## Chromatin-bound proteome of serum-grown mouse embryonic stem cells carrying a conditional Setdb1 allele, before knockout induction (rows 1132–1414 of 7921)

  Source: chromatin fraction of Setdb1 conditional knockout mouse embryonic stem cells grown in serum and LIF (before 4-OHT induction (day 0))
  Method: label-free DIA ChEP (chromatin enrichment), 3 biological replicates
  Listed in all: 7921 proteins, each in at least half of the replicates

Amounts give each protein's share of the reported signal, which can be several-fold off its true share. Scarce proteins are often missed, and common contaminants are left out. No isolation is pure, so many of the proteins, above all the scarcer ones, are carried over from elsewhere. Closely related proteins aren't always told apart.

| rank | gene name | protein id | protein | abundance (ppm) |
| --- | --- | --- | --- | --- |
| 1132 | Heatr3 | Q8BQM4 | HEAT repeat-containing protein 3 | 83 |
| 1133 | Gtf3c4 | Q8BMQ2 | General transcription factor 3C polypeptide 4 | 83 |
| 1134 | Phf23 | Q8BSN5 | PHD finger protein 23 | 83 |
| 1135 | Pcid2 | Q8BFV2 | PCI domain-containing protein 2 | 82 |
| 1136 | Mia3 | A0A0R4J2D3 | MIA SH3 domain ER export factor 3 | 82 |
| 1137 | Cct2 | P80314 | T-complex protein 1 subunit beta | 82 |
| 1138 | Enox1 | Q8BHR2 | Ecto-NOX disulfide-thiol exchanger 1 | 82 |
| 1139 | Etf1 | Q8BWY3 | Eukaryotic peptide chain release factor subunit 1 | 81 |
| 1140 | Gtf3c1 | Q8K284 | General transcription factor 3C polypeptide 1 | 81 |
| 1141 | Get3 | O54984 | ATPase GET3 | 81 |
| 1142 | H1f6 | I7HFT9 | H1.6 linker histone, cluster member | 81 |
| 1143 | Park7 | Q99LX0 | Parkinson disease protein 7 homolog | 80 |
| 1144 | Memo1 | Q91VH6 | Protein MEMO1 | 80 |
| 1145 | Ep300 | B2RWS6 | Histone acetyltransferase p300 | 80 |
| 1146 | Txndc17 | Q9CQM5 | Thioredoxin domain-containing protein 17 | 80 |
| 1147 | Ubxn1 | Q922Y1 | UBX domain-containing protein 1 | 80 |
| 1148 | Klf4 | Q60793 | Krueppel-like factor 4 | 80 |
| 1149 | Isg20l2 | Q3U1G5 | Interferon-stimulated 20 kDa exonuclease-like 2 | 80 |
| 1150 | Mapk1 | P63085 | Mitogen-activated protein kinase 1 | 80 |
| 1151 | Zfp7 | Q3TFZ4 | Zinc finger protein 7 | 80 |
| 1152 | Ranbp3 | A0A3B2WCL5 | RAN binding protein 3 | 80 |
| 1153 | L1td1 | G3UYN0 | LINE-1 type transposase domain-containing protein 1 | 80 |
| 1154 | Rfc3 | Q8R323 | Replication factor C subunit 3 | 80 |
| 1155 | Fabp3 | P11404 | Fatty acid-binding protein, heart | 79 |
| 1156 | Rnf40 | Q3U319 | E3 ubiquitin-protein ligase BRE1B | 79 |
| 1157 | Gon4l | Q9DB00 | GON-4-like protein | 79 |
| 1158 | Pdap1 | Q3UHX2 | 28 kDa heat- and acid-stable phosphoprotein | 79 |
| 1159 | Caprin1 | Q60865 | Caprin-1 | 79 |
| 1160 | RTRAF | Q9CQE8 | RNA transcription, translation and transport factor protein | 79 |
| 1161 | Ephx2 | P34914 | Bifunctional epoxide hydrolase 2 | 79 |
| 1162 | Flna | Q8BTM8 | Filamin-A | 79 |
| 1163 | Pola2 | P33611 | DNA polymerase alpha subunit B | 79 |
| 1164 | Cwc25 | Q9DBF7 | Pre-mRNA-splicing factor CWC25 homolog | 79 |
| 1165 | Znhit6 | Q3UFB2 | Box C/D snoRNA protein 1 | 78 |
| 1166 | Grb2 | Q60631 | Growth factor receptor-bound protein 2 | 78 |
| 1167 | Znf518b | B2RRE4 | Zinc finger protein 518B | 78 |
| 1168 | Ppil2 | Q9D787 | RING-type E3 ubiquitin-protein ligase PPIL2 | 78 |
| 1169 | Dnajb6 | O54946 | DnaJ homolog subfamily B member 6 | 78 |
| 1170 | Eef1g | Q9D8N0 | Elongation factor 1-gamma | 78 |
| 1171 | Tbl1xr1 | Q8BHJ5 | F-box-like/WD repeat-containing protein TBL1XR1 | 78 |
| 1172 | Blm | O88700 | RecQ-like DNA helicase BLM | 78 |
| 1173 | Cdca5 | Q9CPY3 | Sororin | 78 |
| 1174 | Snupn | Q80W37 | Snurportin-1 | 77 |
| 1175 | Ide | Q8CGB9 | Insulin degrading enzyme | 77 |
| 1176 | Gpx4 | O70325 | Phospholipid hydroperoxide glutathione peroxidase GPX4 | 77 |
| 1177 | Ciapin1 | Q8WTY4 | Anamorsin | 77 |
| 1178 | Fcf1 | Q9CTH6 | rRNA-processing protein FCF1 homolog | 77 |
| 1179 | Pnisr | A2AJT4 | Arginine/serine-rich protein PNISR | 77 |
| 1180 | Ubr7 | Q8BU04 | Putative E3 ubiquitin-protein ligase UBR7 | 77 |
| 1181 | Ess2 | O70279 | Splicing factor ESS-2 homolog | 77 |
| 1182 | Gtf2h2 | Q9JIB4 | General transcription factor IIH subunit 2 | 77 |
| 1183 | Tfap2c | Q3ULB3 | Transcription factor AP-2, gamma | 77 |
| 1184 | Fam32a | Q9CR80 | Protein FAM32A | 76 |
| 1185 | Ppp1cc | P63087 | Serine/threonine-protein phosphatase PP1-gamma catalytic subunit | 76 |
| 1186 | Sugp1 | Q8CH02 | SURP and G-patch domain-containing protein 1 | 76 |
| 1187 | BC024063 | A0A1W2P7G7 | cDNA sequence BC024063 | 76 |
| 1188 | Arhgef1 | E9PUF7 | Rho guanine nucleotide exchange factor (GEF) 1 | 76 |
| 1189 | Kdm4c | Q8VCD7 | Lysine-specific demethylase 4C | 76 |
| 1190 | Pde12 | Q3TIU4 | 2',5'-phosphodiesterase 12 | 76 |
| 1191 | Rps12 | P63323 | Small ribosomal subunit protein eS12 | 76 |
| 1192 | Brcc3 | P46737 | Lys-63-specific deubiquitinase BRCC36 | 76 |
| 1193 | Ftl1 | Q9CPX4 | Ferritin | 76 |
| 1194 | Zdbf2 | A0A6I8MWW6 | Zinc finger, DBF-type containing 2 | 75 |
| 1195 | Nap1l1 | P28656 | Nucleosome assembly protein 1-like 1 | 75 |
| 1196 | Arid3b | Q9Z1N7 | AT-rich interactive domain-containing protein 3B | 75 |
| 1197 | Stag2 | A2AFF6 | Cohesin subunit SA | 75 |
| 1198 | Mtr | A6H5Y3 | Methionine synthase | 75 |
| 1199 | Znf22 | Q9ERU3 | Zinc finger protein 22 | 75 |
| 1200 | Ranbp1 | P34022 | Ran-specific GTPase-activating protein | 75 |
| 1201 | Csrp2 | P97314 | Cysteine and glycine-rich protein 2 | 75 |
| 1202 | Wdr76 | A6PWY4 | WD repeat-containing protein 76 | 75 |
| 1203 | Sec63 | Q8VHE0 | Translocation protein SEC63 homolog | 75 |
| 1204 | Sfr1 | Q8BP27 | Swi5-dependent recombination DNA repair protein 1 homolog | 74 |
| 1205 | Fam133b | Q9CVI2 | Protein FAM133B | 74 |
| 1206 | Snip1 | Q8BIZ6 | Smad nuclear-interacting protein 1 | 74 |
| 1207 | Mnat1 | P51949 | CDK-activating kinase assembly factor MAT1 | 74 |
| 1208 | Cenpf | E9Q3P4 | Centromere protein F | 74 |
| 1209 | Dynll2 | Q9D0M5 | Dynein light chain 2, cytoplasmic | 74 |
| 1210 | Snrpb2 | Q9CQI7 | U2 small nuclear ribonucleoprotein B'' | 74 |
| 1211 | Scaf1 | Q5U4C3 | Splicing factor, arginine/serine-rich 19 | 74 |
| 1212 | Chd8 | Q09XV5 | Chromodomain-helicase-DNA-binding protein 8 | 74 |
| 1213 | Eif1a | Q60872 | Eukaryotic translation initiation factor 1A | 74 |
| 1214 | Paics | Q9DCL9 | Bifunctional phosphoribosylaminoimidazole carboxylase/phosphoribosylaminoimidazole succinocarboxamide synthetase | 74 |
| 1215 | Actn4 | P57780 | Alpha-actinin-4 | 74 |
| 1216 | L3mbtl2 | P59178 | Lethal(3)malignant brain tumor-like protein 2 | 74 |
| 1217 | Nanog | Q80Z64 | Homeobox protein NANOG | 74 |
| 1218 | Prim2 | P33610 | DNA primase large subunit | 74 |
| 1219 | Trmt1l | A2RSY6 | tRNA (guanine(27)-N(2))-dimethyltransferase | 74 |
| 1220 | Gm14295 | A2BG91 | Novel KRAB box and zinc finger, C2H2 type domain containing protein | 74 |
| 1221 | Ppp4r3a | E9Q481 | SMEK homolog 1 | 74 |
| 1222 | Phip | F8VQ93 | Pleckstrin homology domain interacting protein | 74 |
| 1223 | Ilkap | Q8R0F6 | Integrin-linked kinase-associated serine/threonine phosphatase 2C | 73 |
| 1224 | Fkbp5 | Q64378 | Peptidyl-prolyl cis-trans isomerase FKBP5 | 73 |
| 1225 | Kat6b | A0A5F8MQ39 | histone acetyltransferase | 73 |
| 1226 | Canx | P35564 | Calnexin | 73 |
| 1227 | E2f7 | Q6S7F2 | Transcription factor E2F7 | 73 |
| 1228 | Chd2 | E9PZM4 | Chromodomain-helicase-DNA-binding protein 2 | 73 |
| 1229 | Rfc5 | Q9D0F6 | Replication factor C subunit 5 | 73 |
| 1230 | Rbbp5 | Q8BX09 | Retinoblastoma-binding protein 5 | 73 |
| 1231 | Nop10 | Q9CQS2 | H/ACA ribonucleoprotein complex subunit 3 | 72 |
| 1232 | Rps24 | P62849 | Small ribosomal subunit protein eS24 | 72 |
| 1233 | Nup88 | Q8CEC0 | Nuclear pore complex protein Nup88 | 72 |
| 1234 | Gm17067 | E9Q6S4 | Predicted gene 17067 | 72 |
| 1235 | Pin4 | Q9CWW6 | Peptidyl-prolyl cis-trans isomerase NIMA-interacting 4 | 72 |
| 1236 | Cul4a | Q3TCH7 | Cullin-4A | 72 |
| 1237 | Zmiz2 | Q8CIE2 | Zinc finger MIZ domain-containing protein 2 | 72 |
| 1238 | Pold3 | Q9EQ28 | DNA polymerase delta subunit 3 | 72 |
| 1239 | Nol12 | Q8BG17 | Nucleolar protein 12 | 72 |
| 1240 | Plaa | P27612 | Phospholipase A-2-activating protein | 72 |
| 1241 | Sap30bp | Q02614 | SAP30-binding protein | 71 |
| 1242 | Napa | Q9DB05 | Alpha-soluble NSF attachment protein | 71 |
| 1243 | Syne2 | E9QP46 | Spectrin repeat containing, nuclear envelope 2 | 71 |
| 1244 | Ppie | Q9QZH3 | Peptidyl-prolyl cis-trans isomerase E | 71 |
| 1245 | Eif4e | P63073 | Eukaryotic translation initiation factor 4E | 71 |
| 1246 | Polr1f | Q78WZ7 | DNA-directed RNA polymerase I subunit RPA43 | 71 |
| 1247 | Myh10 | Q61879 | Myosin-10 | 71 |
| 1248 | Mtap | Q9CQ65 | S-methyl-5'-thioadenosine phosphorylase | 71 |
| 1249 | Fignl1 | Q8BPY9 | Fidgetin-like protein 1 | 71 |
| 1250 | Znf512 | Q69Z99 | Zinc finger protein 512 | 71 |
| 1251 | Snrpf | P62307 | Small nuclear ribonucleoprotein F | 70 |
| 1252 | Atad2b | E9Q166 | ATPase family, AAA domain containing 2B | 70 |
| 1253 | Cdc40 | Q9DC48 | Pre-mRNA-processing factor 17 | 70 |
| 1254 | Phf14 | Q9D4H9 | PHD finger protein 14 | 70 |
| 1255 | Haus3 | Q8QZX2 | HAUS augmin-like complex subunit 3 | 70 |
| 1256 | Q80WR5 | Q80WR5 | UPF0688 protein C1orf174 homolog | 70 |
| 1257 | Brms1l | Q3U1T3 | Breast cancer metastasis-suppressor 1-like protein | 70 |
| 1258 | Nelfb | Q8C4Y3 | Negative elongation factor B | 70 |
| 1259 | Tagln2 | Q9WVA4 | Transgelin-2 | 69 |
| 1260 | Rad18 | Q9QXK2 | E3 ubiquitin-protein ligase RAD18 | 69 |
| 1261 | Pym1 | Q8CHP5 | Partner of Y14 and mago | 69 |
| 1262 | Myo1e | E9Q634 | Unconventional myosin-Ie | 69 |
| 1263 | Ppip5k2 | Q6ZQB6 | Inositol hexakisphosphate and diphosphoinositol-pentakisphosphate kinase 2 | 69 |
| 1264 | Rps28 | P62858 | Small ribosomal subunit protein eS28 | 69 |
| 1265 | Ercc4 | Q9QZD4 | DNA repair endonuclease XPF | 69 |
| 1266 | Znhit3 | Q9CQK1 | Zinc finger HIT domain-containing protein 3 | 69 |
| 1267 | Rbm45 | Q8BHN5 | RNA-binding protein 45 | 69 |
| 1268 | Kif20b | Q80WE4 | Kinesin-like protein KIF20B | 69 |
| 1269 | Med14 | A2ABV5 | Mediator of RNA polymerase II transcription subunit 14 | 69 |
| 1270 | Sfswap | Q3USH5 | Splicing factor, suppressor of white-apricot homolog | 69 |
| 1271 | Atf7ip | Q7TT18 | Activating transcription factor 7-interacting protein 1 | 69 |
| 1272 | Ccnb1 | P24860 | G2/mitotic-specific cyclin-B1 | 68 |
| 1273 | Cxxc1 | Q9CWW7 | CXXC-type zinc finger protein 1 | 68 |
| 1274 | Tp53bp1 | P70399 | TP53-binding protein 1 | 68 |
| 1275 | Flnb | Q80X90 | Filamin-B | 68 |
| 1276 | Rangap1 | P46061 | Ran GTPase-activating protein 1 | 68 |
| 1277 | Pkp4 | Q68FH0 | Plakophilin-4 | 68 |
| 1278 | Ptpn23 | Q6PB44 | Tyrosine-protein phosphatase non-receptor type 23 | 68 |
| 1279 | Lsm4 | Q9QXA5 | U6 snRNA-associated Sm-like protein LSm4 | 68 |
| 1280 | Nup43 | P59235 | Nucleoporin Nup43 | 67 |
| 1281 | Jmjd1c | G3UZM1 | Jumonji domain containing 1C | 67 |
| 1282 | Arhgap19 | Q8BRH3 | Rho GTPase-activating protein 19 | 67 |
| 1283 | Nhp2 | Q9CRB2 | H/ACA ribonucleoprotein complex subunit 2 | 67 |
| 1284 | Fxr1 | Q61584 | RNA-binding protein FXR1 | 67 |
| 1285 | Smpd4 | Q6ZPR5 | Sphingomyelin phosphodiesterase 4 | 67 |
| 1286 | Nars1 | Q8BP47 | Asparagine--tRNA ligase, cytoplasmic | 67 |
| 1287 | Bclaf3 | A2AG58 | BCLAF1 and THRAP3 family member 3 | 67 |
| 1288 | Dr1 | Q91WV0 | Protein Dr1 | 67 |
| 1289 | Nme7 | Q9QXL8 | Nucleoside diphosphate kinase homolog 7 | 66 |
| 1290 | Abce1 | P61222 | ATP-binding cassette sub-family E member 1 | 66 |
| 1291 | Arhgdia | Q99PT1 | Rho GDP-dissociation inhibitor 1 | 66 |
| 1292 | Padi4 | Q9Z183 | Protein-arginine deiminase type-4 | 66 |
| 1293 | Ctnna1 | P26231 | Catenin alpha-1 | 66 |
| 1294 | Sf3b4 | Q8QZY9 | Splicing factor 3B subunit 4 | 66 |
| 1295 | Cdk7 | Q03147 | Cyclin-dependent kinase 7 | 66 |
| 1296 | Wrnip1 | Q91XU0 | ATPase WRNIP1 | 66 |
| 1297 | Tomm34 | Q9CYG7 | Mitochondrial import receptor subunit TOM34 | 66 |
| 1298 | Sbno1 | B2RRI2 | Sbno1 protein | 66 |
| 1299 | Dars1 | Q922B2 | Aspartate--tRNA ligase, cytoplasmic | 65 |
| 1300 | Mad2l1 | Q9Z1B5 | Mitotic spindle assembly checkpoint protein MAD2A | 65 |
| 1301 | Zmynd8 | A2A484 | Zinc finger, MYND-type containing 8 | 65 |
| 1302 | Nme1nme2 | E9PZF0 | Nucleoside diphosphate kinase | 65 |
| 1303 | Chek2 | Q9Z265 | Serine/threonine-protein kinase Chk2 | 65 |
| 1304 | Strbp | Q91WM1 | Spermatid perinuclear RNA-binding protein | 65 |
| 1305 | Orc4 | O88708 | Origin recognition complex subunit 4 | 65 |
| 1306 | Plekhf1 | Q3TB82 | Pleckstrin homology domain-containing family F member 1 | 65 |
| 1307 | Ppp2r1a | Q76MZ3 | Serine/threonine-protein phosphatase 2A 65 kDa regulatory subunit A alpha isoform | 65 |
| 1308 | Ccdc18 | Q640L5 | Coiled-coil domain-containing protein 18 | 65 |
| 1309 | Gpatch8 | A2A6A1 | G patch domain-containing protein 8 | 65 |
| 1310 | Nle1 | Q8VEJ4 | Notchless protein homolog 1 | 65 |
| 1311 | Ubl5 | Q9EPV8 | Ubiquitin-like protein 5 | 64 |
| 1312 | Adss2 | P46664 | Adenylosuccinate synthetase isozyme 2 | 64 |
| 1313 | Tiprl | Q8BH58 | TIP41-like protein | 64 |
| 1314 | Foxk1 | P42128 | Forkhead box protein K1 | 64 |
| 1315 | Pfdn2 | O70591 | Prefoldin subunit 2 | 64 |
| 1316 | Arl2 | Q9D0J4 | ADP-ribosylation factor-like protein 2 | 64 |
| 1317 | Arid4b | A2CG63 | AT-rich interactive domain-containing protein 4B | 64 |
| 1318 | Polr2d | Q9D7M8 | DNA-directed RNA polymerase II subunit RPB4 | 64 |
| 1319 | Xpo7 | Q9EPK7 | Exportin-7 | 64 |
| 1320 | Serbp1 | Q9CY58 | SERPINE1 mRNA-binding protein 1 | 64 |
| 1321 | Arid4a | F8VPQ2 | AT-rich interactive domain-containing protein 4A | 63 |
| 1322 | Rad23b | P54728 | UV excision repair protein RAD23 homolog B | 63 |
| 1323 | Trir | Q9D735 | Telomerase RNA component interacting RNase | 63 |
| 1324 | Rab12 | P35283 | Ras-related protein Rab-12 | 63 |
| 1325 | Capzb | P47757 | F-actin-capping protein subunit beta | 63 |
| 1326 | Bend3 | Q6PAL0 | BEN domain-containing protein 3 | 63 |
| 1327 | Dhx29 | Q6PGC1 | ATP-dependent RNA helicase DHX29 | 63 |
| 1328 | Unc45a | Q99KD5 | Protein unc-45 homolog A | 63 |
| 1329 | Tjp2 | Q9Z0U1 | Tight junction protein 2 | 63 |
| 1330 | Rbm42 | Q91V81 | RNA-binding protein 42 | 63 |
| 1331 | Eloa | Q8CB77 | Elongin-A | 63 |
| 1332 | Ppp1r8 | Q8R3G1 | Nuclear inhibitor of protein phosphatase 1 | 63 |
| 1333 | Rbm12 | Q8R4X3 | RNA-binding protein 12 | 63 |
| 1334 | Ppp1r7 | Q3UM45 | Protein phosphatase 1 regulatory subunit 7 | 63 |
| 1335 | Tmem209 | Q8BRG8 | Transmembrane protein 209 | 62 |
| 1336 | Nup62 | Q63850 | Nuclear pore glycoprotein p62 | 62 |
| 1337 | Mphosph6 | Q9D1Q1 | M-phase phosphoprotein 6 | 62 |
| 1338 | Phf20 | Q8BLG0 | PHD finger protein 20 | 62 |
| 1339 | Chek1 | O35280 | Serine/threonine-protein kinase Chk1 | 62 |
| 1340 | Srm | Q64674 | Spermidine synthase | 62 |
| 1341 | Rpf1 | Q7TND5 | Ribosome production factor 1 | 62 |
| 1342 | Thop1 | A0A0R4IZY0 | Thimet oligopeptidase | 62 |
| 1343 | Cpsf4 | E0CXT7 | Cleavage and polyadenylation specificity factor subunit 4 | 62 |
| 1344 | Calm1/Calm2/Calm3 | P0DP26 | Calmodulin-1 | 62 |
| 1345 | Ppib | P24369 | Peptidyl-prolyl cis-trans isomerase B | 62 |
| 1346 | Lsm6 | P62313 | U6 snRNA-associated Sm-like protein LSm6 | 62 |
| 1347 | Topbp1 | Q6ZQF0 | DNA topoisomerase 2-binding protein 1 | 62 |
| 1348 | Hmgcs1 | Q8JZK9 | Hydroxymethylglutaryl-CoA synthase, cytoplasmic | 62 |
| 1349 | Pias2 | Q8C5D8 | E3 SUMO-protein ligase PIAS2 | 62 |
| 1350 | Drap1 | Q9D6N5 | Dr1-associated corepressor | 62 |
| 1351 | Tdh | Q8K3F7 | L-threonine 3-dehydrogenase, mitochondrial | 62 |
| 1352 | Trmt2a | Q8BNV1 | tRNA (uracil-5-)-methyltransferase homolog A | 62 |
| 1353 | Kin | Q8K339 | DNA/RNA-binding protein KIN17 | 62 |
| 1354 | Tfe3 | A2AEW0 | Transcription factor E3 | 61 |
| 1355 | Fiz1 | Q9WTJ4 | Flt3-interacting zinc finger protein 1 | 61 |
| 1356 | Polr2k | Q63871 | DNA-directed RNA polymerases I, II, and III subunit RPABC4 | 61 |
| 1357 | Nkrf | A0A668KL68 | NF-kappaB repressing factor | 61 |
| 1358 | Apobec3 | Q99J72 | DNA dC->dU-editing enzyme APOBEC-3 | 61 |
| 1359 | Atic | Q9CWJ9 | Bifunctional purine biosynthesis protein ATIC | 61 |
| 1360 | Akap8l | A0A494B9L0 | A kinase (PRKA) anchor protein 8-like | 61 |
| 1361 | Dppa2 | Q9CWH0 | Developmental pluripotency-associated protein 2 | 61 |
| 1362 | Hspa9 | P38647 | Stress-70 protein, mitochondrial | 61 |
| 1363 | Zfp941 | Q6NV92 | Zinc finger protein 941 | 61 |
| 1364 | Ect2 | Q07139 | Protein ECT2 | 61 |
| 1365 | Pcgf6 | Q99NA9 | Polycomb group RING finger protein 6 | 61 |
| 1366 | Renbp | P82343 | N-acylglucosamine 2-epimerase | 61 |
| 1367 | Zcchc9 | Q8R1J3 | Zinc finger CCHC domain-containing protein 9 | 61 |
| 1368 | Q3TQI7 | Q3TQI7 | Splicing factor C9orf78 homolog | 61 |
| 1369 | Psmg1 | Q9JK23 | Proteasome assembly chaperone 1 | 61 |
| 1370 | Txnl1 | Q8CDN6 | Thioredoxin-like protein 1 | 61 |
| 1371 | Kdm3b | Q6ZPY7 | Lysine-specific demethylase 3B | 61 |
| 1372 | Suv39h1 | A2AC19 | Histone-lysine N-methyltransferase | 60 |
| 1373 | Polr2c | P97760 | DNA-directed RNA polymerase II subunit RPB3 | 60 |
| 1374 | Psmd2 | Q8VDM4 | 26S proteasome non-ATPase regulatory subunit 2 | 60 |
| 1375 | Fau | P62862 | Ubiquitin-like FUBI-ribosomal protein eS30 fusion protein | 60 |
| 1376 | Ccdc25 | Q78PG9 | Coiled-coil domain-containing protein 25 | 60 |
| 1377 | Dbi | P31786 | Acyl-CoA-binding protein | 60 |
| 1378 | Tcea3 | P23881 | Transcription elongation factor A protein 3 | 60 |
| 1379 | Mmtag2 | Q99LX5 | Multiple myeloma tumor-associated protein 2 homolog | 60 |
| 1380 | Dcun1d5 | Q9CXV9 | DCN1-like protein 5 | 60 |
| 1381 | Cdc37 | Q61081 | Hsp90 co-chaperone Cdc37 | 60 |
| 1382 | Rbx1 | P62878 | E3 ubiquitin-protein ligase RBX1 | 60 |
| 1383 | Mettl16 | Q9CQG2 | RNA N(6)-adenosine-methyltransferase METTL16 | 60 |
| 1384 | Tead1 | F6QIG2 | TEA domain family member 1 | 60 |
| 1385 | Ampd2 | Q9DBT5 | AMP deaminase 2 | 59 |
| 1386 | Sephs1 | Q8BH69 | Selenide, water dikinase 1 | 59 |
| 1387 | Rps19 | Q9CZX8 | Small ribosomal subunit protein eS19 | 59 |
| 1388 | Smc6 | Q924W5 | Structural maintenance of chromosomes protein 6 | 59 |
| 1389 | Zfp955a | Q80XR7 | Zinc finger protein 422, related sequence 1 | 59 |
| 1390 | Pole | Q9WVF7 | DNA polymerase epsilon catalytic subunit A | 59 |
| 1391 | Ccdc137 | Q8R0K4 | Coiled-coil domain-containing protein 137 | 59 |
| 1392 | Atxn10 | P28658 | Ataxin-10 | 59 |
| 1393 | Adnp2 | Q8CHC8 | Activity-dependent neuroprotector homeobox protein 2 | 58 |
| 1394 | Hspd1 | P63038 | 60 kDa heat shock protein, mitochondrial | 58 |
| 1395 | Ddx31 | Q6NZQ2 | ATP-dependent DNA helicase DDX31 | 58 |
| 1396 | Lancl2 | Q9JJK2 | LanC-like protein 2 | 58 |
| 1397 | Arl6ip6 | Q8BH07 | ADP-ribosylation factor-like protein 6-interacting protein 6 | 58 |
| 1398 | Bzw2 | Q91VK1 | eIF5-mimic protein 1 | 58 |
| 1399 | Rps17 | P63276 | Small ribosomal subunit protein eS17 | 58 |
| 1400 | Dnajc2 | P54103 | DnaJ homolog subfamily C member 2 | 58 |
| 1401 | C1d | O35473 | Nuclear nucleic acid-binding protein C1D | 58 |
| 1402 | Rsrc1 | Q9DBU6 | Serine/Arginine-related protein 53 | 58 |
| 1403 | Nedd4 | P46935 | E3 ubiquitin-protein ligase NEDD4 | 58 |
| 1404 | Uchl1 | Q9R0P9 | Ubiquitin carboxyl-terminal hydrolase isozyme L1 | 58 |
| 1405 | Nxt2 | Q3UNA4 | NTF2-related export protein 2 | 58 |
| 1406 | Cep250 | A3KGJ7 | Centrosomal protein 250 | 58 |
| 1407 | Traip | Q8VIG6 | E3 ubiquitin-protein ligase TRAIP | 58 |
| 1408 | Eif4b | Q8BGD9 | Eukaryotic translation initiation factor 4B | 58 |
| 1409 | Znf771 | Q8BJ90 | Zinc finger protein 771 | 57 |
| 1410 | Nup214 | Q80U93 | Nuclear pore complex protein Nup214 | 57 |
| 1411 | Bub1 | O08901 | Mitotic checkpoint serine/threonine-protein kinase BUB1 | 57 |
| 1412 | Ncor2 | F8VQL9 | Nuclear receptor co-repressor 2 | 57 |
| 1413 | Dnajc17 | Q91WT4 | DnaJ homolog subfamily C member 17 | 57 |
| 1414 | Gtf2b | P62915 | Transcription initiation factor IIB | 57 |